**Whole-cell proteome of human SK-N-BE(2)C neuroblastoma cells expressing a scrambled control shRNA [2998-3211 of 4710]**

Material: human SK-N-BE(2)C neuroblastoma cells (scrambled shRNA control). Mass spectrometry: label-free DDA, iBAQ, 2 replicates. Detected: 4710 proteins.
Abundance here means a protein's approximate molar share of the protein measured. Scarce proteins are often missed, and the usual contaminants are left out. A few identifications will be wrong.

{"Gene": "TTC5", "Description": "Tetratricopeptide repeat protein 5", "Amount (ppm)": 8.8}
{"Gene": "RAB33A/RAB33B", "Description": "Ras-related protein Rab-33A", "Amount (ppm)": 8.8}
{"Gene": "CARMIL2", "Description": "Capping protein, Arp2/3 and myosin-I linker protein 2", "Amount (ppm)": 8.7}
{"Gene": "ODR4", "Description": "Protein odr-4 homolog", "Amount (ppm)": 8.7}
{"Gene": "LRSAM1", "Description": "E3 ubiquitin-protein ligase LRSAM1", "Amount (ppm)": 8.7}
{"Gene": "KIF4A", "Description": "Chromosome-associated kinesin KIF4A", "Amount (ppm)": 8.7}
{"Gene": "SMAD5", "Description": "Mothers against decapentaplegic homolog 5", "Amount (ppm)": 8.7}
{"Gene": "AGAP3", "Description": "Arf-GAP with GTPase, ANK repeat and PH domain-containing protein 3", "Amount (ppm)": 8.7}
{"Gene": "INTS13", "Description": "Integrator complex subunit 13", "Amount (ppm)": 8.7}
{"Gene": "OXSR1", "Description": "Serine/threonine-protein kinase OSR1", "Amount (ppm)": 8.7}
{"Gene": "MTFP1", "Description": "Mitochondrial fission process protein 1", "Amount (ppm)": 8.7}
{"Gene": "PICK1", "Description": "PRKCA-binding protein", "Amount (ppm)": 8.7}
{"Gene": "WASHC3", "Description": "WASH complex subunit 3", "Amount (ppm)": 8.7}
{"Gene": "GIT2", "Description": "ARF GTPase-activating protein GIT2", "Amount (ppm)": 8.6}
{"Gene": "DDA1", "Description": "DET1- and DDB1-associated protein 1", "Amount (ppm)": 8.6}
{"Gene": "CAT", "Description": "Catalase", "Amount (ppm)": 8.6}
{"Gene": "UBA52/UBB/UBC", "Description": "Ubiquitin-ribosomal protein eL40 fusion protein", "Amount (ppm)": 8.6}
{"Gene": "BNIP1", "Description": "Vesicle transport protein SEC20", "Amount (ppm)": 8.5}
{"Gene": "GPR89B/GPR89A", "Description": "Golgi pH regulator B", "Amount (ppm)": 8.5}
{"Gene": "PPP2R5C", "Description": "Serine/threonine-protein phosphatase 2A 56 kDa regulatory subunit gamma isoform", "Amount (ppm)": 8.5}
{"Gene": "DPP7", "Description": "Dipeptidyl peptidase 2", "Amount (ppm)": 8.5}
{"Gene": "TRIM2", "Description": "Tripartite motif-containing protein 2", "Amount (ppm)": 8.5}
{"Gene": "BRCC3", "Description": "Lys-63-specific deubiquitinase BRCC36", "Amount (ppm)": 8.5}
{"Gene": "DBI", "Description": "Acyl-CoA-binding protein", "Amount (ppm)": 8.5}
{"Gene": "PCYOX1", "Description": "Prenylcysteine oxidase 1", "Amount (ppm)": 8.4}
{"Gene": "STX6", "Description": "Syntaxin-6", "Amount (ppm)": 8.4}
{"Gene": "NAT14", "Description": "Probable N-acetyltransferase 14", "Amount (ppm)": 8.4}
{"Gene": "OSBPL8", "Description": "Oxysterol-binding protein-related protein 8", "Amount (ppm)": 8.4}
{"Gene": "TMX2", "Description": "Thioredoxin-related transmembrane protein 2", "Amount (ppm)": 8.4}
{"Gene": "ARFGEF1", "Description": "Brefeldin A-inhibited guanine nucleotide-exchange protein 1", "Amount (ppm)": 8.4}
{"Gene": "NT5C1A", "Description": "Cytosolic 5'-nucleotidase 1A", "Amount (ppm)": 8.4}
{"Gene": "KATNB1", "Description": "Katanin p80 WD40 repeat-containing subunit B1", "Amount (ppm)": 8.3}
{"Gene": "PDXDC1", "Description": "Pyridoxal-dependent decarboxylase domain-containing protein 1", "Amount (ppm)": 8.3}
{"Gene": "MMUT", "Description": "Methylmalonyl-CoA mutase, mitochondrial", "Amount (ppm)": 8.3}
{"Gene": "PPP4R3A", "Description": "Serine/threonine-protein phosphatase 4 regulatory subunit 3A", "Amount (ppm)": 8.3}
{"Gene": "ACYP1", "Description": "Acylphosphatase-1", "Amount (ppm)": 8.3}
{"Gene": "SETD3", "Description": "Actin-histidine N-methyltransferase", "Amount (ppm)": 8.3}
{"Gene": "PRMT6", "Description": "Protein arginine N-methyltransferase 6", "Amount (ppm)": 8.3}
{"Gene": "SIL1", "Description": "Nucleotide exchange factor SIL1", "Amount (ppm)": 8.2}
{"Gene": "NCAPD3", "Description": "Condensin-2 complex subunit D3", "Amount (ppm)": 8.2}
{"Gene": "GALE", "Description": "UDP-glucose 4-epimerase", "Amount (ppm)": 8.2}
{"Gene": "GGA2", "Description": "ADP-ribosylation factor-binding protein GGA2", "Amount (ppm)": 8.2}
{"Gene": "KIFBP", "Description": "KIF-binding protein", "Amount (ppm)": 8.2}
{"Gene": "TNKS1BP1", "Description": "182 kDa tankyrase-1-binding protein", "Amount (ppm)": 8.2}
{"Gene": "NPTN", "Description": "Neuroplastin", "Amount (ppm)": 8.2}
{"Gene": "SNX9", "Description": "Sorting nexin-9", "Amount (ppm)": 8.2}
{"Gene": "WASHC5", "Description": "WASH complex subunit 5", "Amount (ppm)": 8.1}
{"Gene": "UTP11", "Description": "Probable U3 small nucleolar RNA-associated protein 11", "Amount (ppm)": 8.1}
{"Gene": "SLC7A1", "Description": "High affinity cationic amino acid transporter 1", "Amount (ppm)": 8.1}
{"Gene": "RGS10", "Description": "Regulator of G-protein signaling 10", "Amount (ppm)": 8.1}
{"Gene": "SYT11", "Description": "Synaptotagmin-11", "Amount (ppm)": 8.1}
{"Gene": "AGPAT5", "Description": "1-acyl-sn-glycerol-3-phosphate acyltransferase epsilon", "Amount (ppm)": 8.1}
{"Gene": "PDIA5", "Description": "Protein disulfide-isomerase A5", "Amount (ppm)": 8.1}
{"Gene": "KIF22", "Description": "Kinesin-like protein KIF22", "Amount (ppm)": 8.1}
{"Gene": "HSDL2", "Description": "Hydroxysteroid dehydrogenase-like protein 2", "Amount (ppm)": 8.1}
{"Gene": "UBR4", "Description": "E3 ubiquitin-protein ligase UBR4", "Amount (ppm)": 8.1}
{"Gene": "SCML2", "Description": "Sex comb on midleg-like protein 2", "Amount (ppm)": 8.1}
{"Gene": "EGLN1", "Description": "Egl nine homolog 1", "Amount (ppm)": 8.1}
{"Gene": "NUP42", "Description": "Nucleoporin NUP42", "Amount (ppm)": 8}
{"Gene": "PSMD10", "Description": "26S proteasome non-ATPase regulatory subunit 10", "Amount (ppm)": 8}
{"Gene": "ALG9", "Description": "Alpha-1,2-mannosyltransferase ALG9", "Amount (ppm)": 8}
{"Gene": "PTS", "Description": "6-pyruvoyl tetrahydrobiopterin synthase", "Amount (ppm)": 8}
{"Gene": "TOLLIP", "Description": "Toll-interacting protein", "Amount (ppm)": 8}
{"Gene": "MFN2", "Description": "Mitofusin-2", "Amount (ppm)": 8}
{"Gene": "YME1L1", "Description": "ATP-dependent zinc metalloprotease YME1L1", "Amount (ppm)": 7.9}
{"Gene": "PEX5", "Description": "Peroxisomal targeting signal 1 receptor", "Amount (ppm)": 7.9}
{"Gene": "DDRGK1", "Description": "DDRGK domain-containing protein 1", "Amount (ppm)": 7.9}
{"Gene": "RTL1", "Description": "Retrotransposon-like protein 1", "Amount (ppm)": 7.9}
{"Gene": "RIMOC1", "Description": "RAB7A-interacting MON1-CCZ1 complex subunit 1", "Amount (ppm)": 7.9}
{"Gene": "DHX33", "Description": "ATP-dependent RNA helicase DHX33", "Amount (ppm)": 7.9}
{"Gene": "CCDC97", "Description": "Coiled-coil domain-containing protein 97", "Amount (ppm)": 7.9}
{"Gene": "MTA3", "Description": "Metastasis-associated protein MTA3", "Amount (ppm)": 7.9}
{"Gene": "NFYC", "Description": "Nuclear transcription factor Y subunit gamma", "Amount (ppm)": 7.9}
{"Gene": "MORF4L2", "Description": "Mortality factor 4-like protein 2", "Amount (ppm)": 7.9}
{"Gene": "SMAP2", "Description": "Stromal membrane-associated protein 2", "Amount (ppm)": 7.9}
{"Gene": "FYTTD1", "Description": "UAP56-interacting factor", "Amount (ppm)": 7.9}
{"Gene": "UPF3B", "Description": "Regulator of nonsense transcripts 3B", "Amount (ppm)": 7.9}
{"Gene": "RWDD4", "Description": "RWD domain-containing protein 4", "Amount (ppm)": 7.9}
{"Gene": "WDR70", "Description": "WD repeat-containing protein 70", "Amount (ppm)": 7.9}
{"Gene": "UTP25", "Description": "U3 small nucleolar RNA-associated protein 25 homolog", "Amount (ppm)": 7.9}
{"Gene": "LEO1", "Description": "RNA polymerase-associated protein LEO1", "Amount (ppm)": 7.9}
{"Gene": "PKIA", "Description": "cAMP-dependent protein kinase inhibitor alpha", "Amount (ppm)": 7.9}
{"Gene": "AHCTF1", "Description": "Protein ELYS", "Amount (ppm)": 7.8}
{"Gene": "CEND1", "Description": "Cell cycle exit and neuronal differentiation protein 1", "Amount (ppm)": 7.8}
{"Gene": "DDX55", "Description": "ATP-dependent RNA helicase DDX55", "Amount (ppm)": 7.8}
{"Gene": "ATG9A", "Description": "Autophagy-related protein 9A", "Amount (ppm)": 7.8}
{"Gene": "TMEM214", "Description": "Transmembrane protein 214", "Amount (ppm)": 7.8}
{"Gene": "RNF113A", "Description": "E3 ubiquitin-protein ligase RNF113A", "Amount (ppm)": 7.8}
{"Gene": "PM20D2", "Description": "Xaa-Arg dipeptidase", "Amount (ppm)": 7.8}
{"Gene": "NCSTN", "Description": "Nicastrin", "Amount (ppm)": 7.8}
{"Gene": "ERAL1", "Description": "GTPase Era, mitochondrial", "Amount (ppm)": 7.8}
{"Gene": "F8A1", "Description": "40-kDa huntingtin-associated protein", "Amount (ppm)": 7.8}
{"Gene": "CHAF1B", "Description": "Chromatin assembly factor 1 subunit B", "Amount (ppm)": 7.8}
{"Gene": "ARMC10", "Description": "Armadillo repeat-containing protein 10", "Amount (ppm)": 7.8}
{"Gene": "JUP", "Description": "Junction plakoglobin", "Amount (ppm)": 7.7}
{"Gene": "BDH2", "Description": "Dehydrogenase/reductase SDR family member 6", "Amount (ppm)": 7.7}
{"Gene": "PPT2", "Description": "Lysosomal thioesterase PPT2", "Amount (ppm)": 7.7}
{"Gene": "UNG", "Description": "Uracil-DNA glycosylase", "Amount (ppm)": 7.7}
{"Gene": "CPT2", "Description": "Carnitine O-palmitoyltransferase 2, mitochondrial", "Amount (ppm)": 7.7}
{"Gene": "TSPAN13", "Description": "Tetraspanin-13", "Amount (ppm)": 7.7}
{"Gene": "COPG2", "Description": "Coatomer subunit gamma-2", "Amount (ppm)": 7.7}
{"Gene": "SAMD1", "Description": "Sterile alpha motif domain-containing protein 1", "Amount (ppm)": 7.7}
{"Gene": "YTHDC1", "Description": "YTH domain-containing protein 1", "Amount (ppm)": 7.7}
{"Gene": "NUP188", "Description": "Nucleoporin NUP188", "Amount (ppm)": 7.6}
{"Gene": "SKIC2", "Description": "Superkiller complex protein 2", "Amount (ppm)": 7.6}
{"Gene": "ITGAV", "Description": "Integrin alpha-V", "Amount (ppm)": 7.6}
{"Gene": "POLR1F", "Description": "DNA-directed RNA polymerase I subunit RPA43", "Amount (ppm)": 7.6}
{"Gene": "GLUL", "Description": "Glutamine synthetase", "Amount (ppm)": 7.6}
{"Gene": "INTS9", "Description": "Integrator complex subunit 9", "Amount (ppm)": 7.6}
{"Gene": "RAB3GAP2", "Description": "Rab3 GTPase-activating protein non-catalytic subunit", "Amount (ppm)": 7.6}
{"Gene": "HS2ST1", "Description": "Heparan sulfate 2-O-sulfotransferase 1", "Amount (ppm)": 7.6}
{"Gene": "SARS2", "Description": "Serine--tRNA ligase, mitochondrial", "Amount (ppm)": 7.6}
{"Gene": "RAB29", "Description": "Ras-related protein Rab-7L1", "Amount (ppm)": 7.6}
{"Gene": "SLC6A2", "Description": "Sodium-dependent noradrenaline transporter", "Amount (ppm)": 7.6}
{"Gene": "FKBP7", "Description": "Peptidyl-prolyl cis-trans isomerase FKBP7", "Amount (ppm)": 7.5}
{"Gene": "TIMM10B", "Description": "Mitochondrial import inner membrane translocase subunit Tim10 B", "Amount (ppm)": 7.5}
{"Gene": "CRTAP", "Description": "Cartilage-associated protein", "Amount (ppm)": 7.5}
{"Gene": "CADPS", "Description": "Calcium-dependent secretion activator 1", "Amount (ppm)": 7.5}
{"Gene": "NES", "Description": "Nestin", "Amount (ppm)": 7.5}
{"Gene": "SLIT3", "Description": "Slit homolog 3 protein", "Amount (ppm)": 7.5}
{"Gene": "DBT", "Description": "Lipoamide acyltransferase component of branched-chain alpha-keto acid dehydrogenase complex, mitochondrial", "Amount (ppm)": 7.5}
{"Gene": "TTC33", "Description": "Tetratricopeptide repeat protein 33", "Amount (ppm)": 7.5}
{"Gene": "TLN2", "Description": "Talin-2", "Amount (ppm)": 7.5}
{"Gene": "INTS14", "Description": "Integrator complex subunit 14", "Amount (ppm)": 7.5}
{"Gene": "UQCC1", "Description": "Ubiquinol-cytochrome c reductase complex assembly factor 1", "Amount (ppm)": 7.5}
{"Gene": "EXOC4", "Description": "Exocyst complex component 4", "Amount (ppm)": 7.4}
{"Gene": "SEC24B", "Description": "Protein transport protein Sec24B", "Amount (ppm)": 7.4}
{"Gene": "CDK2", "Description": "Cyclin-dependent kinase 2", "Amount (ppm)": 7.4}
{"Gene": "ADPGK", "Description": "ADP-dependent glucokinase", "Amount (ppm)": 7.4}
{"Gene": "UNC5C", "Description": "Netrin receptor UNC5C", "Amount (ppm)": 7.4}
{"Gene": "REPS1", "Description": "RalBP1-associated Eps domain-containing protein 1", "Amount (ppm)": 7.4}
{"Gene": "AKT3", "Description": "RAC-gamma serine/threonine-protein kinase", "Amount (ppm)": 7.4}
{"Gene": "SNX17", "Description": "Sorting nexin-17", "Amount (ppm)": 7.4}
{"Gene": "LANCL2", "Description": "LanC-like protein 2", "Amount (ppm)": 7.4}
{"Gene": "FBXO7", "Description": "F-box only protein 7", "Amount (ppm)": 7.4}
{"Gene": "RB1", "Description": "Retinoblastoma-associated protein", "Amount (ppm)": 7.4}
{"Gene": "POLR1A", "Description": "DNA-directed RNA polymerase I subunit RPA1", "Amount (ppm)": 7.4}
{"Gene": "OSBP", "Description": "Oxysterol-binding protein 1", "Amount (ppm)": 7.3}
{"Gene": "WDR87", "Description": "WD repeat-containing protein 87", "Amount (ppm)": 7.3}
{"Gene": "YTHDC2", "Description": "3'-5' RNA helicase YTHDC2", "Amount (ppm)": 7.3}
{"Gene": "NRP1", "Description": "Neuropilin-1", "Amount (ppm)": 7.3}
{"Gene": "COPS7A", "Description": "COP9 signalosome complex subunit 7a", "Amount (ppm)": 7.3}
{"Gene": "DPCD", "Description": "Protein DPCD", "Amount (ppm)": 7.3}
{"Gene": "BOLA3", "Description": "BolA-like protein 3", "Amount (ppm)": 7.3}
{"Gene": "RELA", "Description": "Transcription factor p65", "Amount (ppm)": 7.3}
{"Gene": "GOLIM4", "Description": "Golgi integral membrane protein 4", "Amount (ppm)": 7.2}
{"Gene": "TBK1", "Description": "Serine/threonine-protein kinase TBK1", "Amount (ppm)": 7.2}
{"Gene": "CWC27", "Description": "Spliceosome-associated protein CWC27 homolog", "Amount (ppm)": 7.2}
{"Gene": "FOXK2", "Description": "Forkhead box protein K2", "Amount (ppm)": 7.2}
{"Gene": "CSNK1D", "Description": "Casein kinase I isoform delta", "Amount (ppm)": 7.2}
{"Gene": "SNX7", "Description": "Sorting nexin-7", "Amount (ppm)": 7.2}
{"Gene": "ACOX1", "Description": "Peroxisomal acyl-coenzyme A oxidase 1", "Amount (ppm)": 7.2}
{"Gene": "ATG5", "Description": "Autophagy protein 5", "Amount (ppm)": 7.2}
{"Gene": "SPC25", "Description": "Kinetochore protein Spc25", "Amount (ppm)": 7.2}
{"Gene": "GPAT4", "Description": "Glycerol-3-phosphate acyltransferase 4", "Amount (ppm)": 7.2}
{"Gene": "ELOA", "Description": "Elongin-A", "Amount (ppm)": 7.2}
{"Gene": "HIF1AN", "Description": "Hypoxia-inducible factor 1-alpha inhibitor", "Amount (ppm)": 7.2}
{"Gene": "BOD1", "Description": "Biorientation of chromosomes in cell division protein 1", "Amount (ppm)": 7.2}
{"Gene": "NARS2", "Description": "Asparaginyl-tRNA synthetase", "Amount (ppm)": 7.2}
{"Gene": "DHX38", "Description": "Pre-mRNA-splicing factor ATP-dependent RNA helicase PRP16", "Amount (ppm)": 7.2}
{"Gene": "ZWILCH", "Description": "Protein zwilch homolog", "Amount (ppm)": 7.1}
{"Gene": "ARHGAP17", "Description": "Rho GTPase-activating protein 17", "Amount (ppm)": 7.1}
{"Gene": "GNE", "Description": "Bifunctional UDP-N-acetylglucosamine 2-epimerase/N-acetylmannosamine kinase", "Amount (ppm)": 7.1}
{"Gene": "ALDH5A1", "Description": "Succinate-semialdehyde dehydrogenase, mitochondrial", "Amount (ppm)": 7.1}
{"Gene": "EDIL3", "Description": "EGF-like repeat and discoidin I-like domain-containing protein 3", "Amount (ppm)": 7.1}
{"Gene": "MDN1", "Description": "Midasin", "Amount (ppm)": 7.1}
{"Gene": "FAH", "Description": "Fumarylacetoacetase", "Amount (ppm)": 7.1}
{"Gene": "PGAM2", "Description": "Phosphoglycerate mutase 2", "Amount (ppm)": 7.1}
{"Gene": "MAPK3", "Description": "Mitogen-activated protein kinase 3", "Amount (ppm)": 7.1}
{"Gene": "TRAM1", "Description": "Translocating chain-associated membrane protein 1", "Amount (ppm)": 7.1}
{"Gene": "NUDT2", "Description": "Bis(5'-nucleosyl)-tetraphosphatase [asymmetrical]", "Amount (ppm)": 7.1}
{"Gene": "ZC3H4", "Description": "Zinc finger CCCH domain-containing protein 4", "Amount (ppm)": 7.1}
{"Gene": "CDK5RAP3", "Description": "CDK5 regulatory subunit-associated protein 3", "Amount (ppm)": 7.1}
{"Gene": "ZMYM2", "Description": "Zinc finger MYM-type protein 2", "Amount (ppm)": 7}
{"Gene": "RELL1", "Description": "RELT-like protein 1", "Amount (ppm)": 7}
{"Gene": "ARL6", "Description": "ADP-ribosylation factor-like protein 6", "Amount (ppm)": 7}
{"Gene": "NT5C2", "Description": "Cytosolic purine 5'-nucleotidase", "Amount (ppm)": 7}
{"Gene": "CHD1", "Description": "Chromodomain-helicase-DNA-binding protein 1", "Amount (ppm)": 7}
{"Gene": "CCNH", "Description": "Cyclin-H", "Amount (ppm)": 7}
{"Gene": "POLE4", "Description": "DNA polymerase epsilon subunit 4", "Amount (ppm)": 7}
{"Gene": "OTULINL", "Description": "Inactive ubiquitin thioesterase OTULINL", "Amount (ppm)": 7}
{"Gene": "CBL", "Description": "E3 ubiquitin-protein ligase CBL", "Amount (ppm)": 7}
{"Gene": "PALS2", "Description": "Protein PALS2", "Amount (ppm)": 6.9}
{"Gene": "ANKHD1", "Description": "Ankyrin repeat and KH domain-containing protein 1", "Amount (ppm)": 6.9}
{"Gene": "FADS1", "Description": "Acyl-CoA (8-3)-desaturase", "Amount (ppm)": 6.9}
{"Gene": "KCTD5", "Description": "BTB/POZ domain-containing protein KCTD5", "Amount (ppm)": 6.9}
{"Gene": "FOXRED1", "Description": "FAD-dependent oxidoreductase domain-containing protein 1", "Amount (ppm)": 6.9}
{"Gene": "RBM26", "Description": "RNA-binding protein 26", "Amount (ppm)": 6.9}
{"Gene": "GRN", "Description": "Progranulin", "Amount (ppm)": 6.9}
{"Gene": "TOE1", "Description": "Target of EGR1 protein 1", "Amount (ppm)": 6.9}
{"Gene": "Q6ZSR9", "Description": "Uncharacterized protein FLJ45252", "Amount (ppm)": 6.9}
{"Gene": "DHX57", "Description": "Putative ATP-dependent RNA helicase DHX57", "Amount (ppm)": 6.9}
{"Gene": "TAF9B/TAF9", "Description": "Transcription initiation factor TFIID subunit 9B", "Amount (ppm)": 6.9}
{"Gene": "PCM1", "Description": "Pericentriolar material 1 protein", "Amount (ppm)": 6.9}
{"Gene": "AFAP1", "Description": "Actin filament-associated protein 1", "Amount (ppm)": 6.9}
{"Gene": "RTF2", "Description": "Replication termination factor 2", "Amount (ppm)": 6.9}
{"Gene": "FASTKD5", "Description": "FAST kinase domain-containing protein 5, mitochondrial", "Amount (ppm)": 6.8}
{"Gene": "COX15", "Description": "Heme A synthase COX15", "Amount (ppm)": 6.8}
{"Gene": "P3H1", "Description": "Prolyl 3-hydroxylase 1", "Amount (ppm)": 6.8}
{"Gene": "CRK", "Description": "Adapter molecule crk", "Amount (ppm)": 6.8}
{"Gene": "DYNC1LI1", "Description": "Cytoplasmic dynein 1 light intermediate chain 1", "Amount (ppm)": 6.8}
{"Gene": "RABGAP1", "Description": "Rab GTPase-activating protein 1", "Amount (ppm)": 6.8}
{"Gene": "ARIH1", "Description": "E3 ubiquitin-protein ligase ARIH1", "Amount (ppm)": 6.8}
{"Gene": "PIP4K2C", "Description": "Phosphatidylinositol 5-phosphate 4-kinase type-2 gamma", "Amount (ppm)": 6.8}
{"Gene": "XPO4", "Description": "Exportin-4", "Amount (ppm)": 6.8}
{"Gene": "PNKP", "Description": "Bifunctional polynucleotide phosphatase/kinase", "Amount (ppm)": 6.8}
{"Gene": "HEATR3", "Description": "HEAT repeat-containing protein 3", "Amount (ppm)": 6.7}
{"Gene": "LDB1", "Description": "LIM domain-binding protein 1", "Amount (ppm)": 6.7}
{"Gene": "WASH6P/WASH3P/WASH2P/…", "Description": "WAS protein family homolog 6", "Amount (ppm)": 6.7}
{"Gene": "ARIH2", "Description": "E3 ubiquitin-protein ligase ARIH2", "Amount (ppm)": 6.7}
{"Gene": "MICU2", "Description": "Calcium uptake protein 2, mitochondrial", "Amount (ppm)": 6.7}
{"Gene": "CMBL", "Description": "Carboxymethylenebutenolidase homolog", "Amount (ppm)": 6.7}
{"Gene": "PUM2", "Description": "Pumilio homolog 2", "Amount (ppm)": 6.7}
{"Gene": "IWS1", "Description": "Protein IWS1 homolog", "Amount (ppm)": 6.7}